Title: Bos taurus Glycogen phosphorylase, liver form (PYGL)

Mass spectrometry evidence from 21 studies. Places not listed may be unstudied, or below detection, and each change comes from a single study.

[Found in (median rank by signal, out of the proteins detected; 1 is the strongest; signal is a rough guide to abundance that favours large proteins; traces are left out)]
  rumen epithelium — rank 80 of 3000 (1 study)
  endometrial epithelial cells — rank 98 of 1700 (1 study)
  MDBK cells (Bos taurus with Caprine alphaherpesvirus 1) — rank 140 of 3100 (1 study)
  granulosa cells — rank 170 of 4100 (1 study)
  liver — rank 71 of 720 (1 study)
  MDBK cells — rank 150 of 3100 (1 study)
  corpus luteum — rank 120 of 1700 (1 study)
  milk somatic cells — rank 130 of 1500 (1 study)
  submandibular gland — rank 200 of 3100 (1 study)
  arcuate nucleus — rank 240 of 4300 (1 study)
  kidney — rank 300 of 5200 (1 study)
  testis — rank 440 of 4400 (1 study)
  myoblasts — rank 630 of 4800 (1 study)
  blood serum — rank 220 of 400 (1 study)
  rumen wall — rank 380 of 560 (1 study)
  anterior pituitary — rank 1300 of 3800 (1 study)

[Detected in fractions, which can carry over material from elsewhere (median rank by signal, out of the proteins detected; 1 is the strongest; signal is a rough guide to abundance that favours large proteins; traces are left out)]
  liver, membranes — rank 37 of 1000 (1 study)
  fetal bovine serum, small extracellular vesicles — rank 45 of 800 (1 study)
  lens cortex, insoluble fraction — rank 93 of 1200 (1 study)
  BL20 cells, extracellular vesicles (Bos taurus with Theileria annulata) — rank 93 of 810 (1 study)
  lens cortex, soluble fraction — rank 120 of 710 (1 study)
  blood serum, filter-retained particles — rank 190 of 1100 (1 study)

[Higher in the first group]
  culture medium of knee articular cartilage explants from 1-2-week-old calves | TNFα/IL-6/sIL-6R cytokines vs untreated | 2x (n=3)
  culture medium of knee articular cartilage explants from 1-2-week-old calves | dexamethasone vs untreated | 2.1x (n=3)
  small extracellular vesicles isolated by ultracentrifugation from foetal bovine serum | heat inactivation after EV depletion vs no heat inactivation | 1.7x (n=3)
  small extracellular vesicles isolated by ultracentrifugation from foetal bovine serum | heat inactivation after EV depletion vs heat inactivation before EV depletion | 2.7x (n=3)

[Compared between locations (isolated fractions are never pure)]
  Bos taurus decellularized extracellular matrix | ovarian cortex vs ovarian medulla | 2x higher (n=10)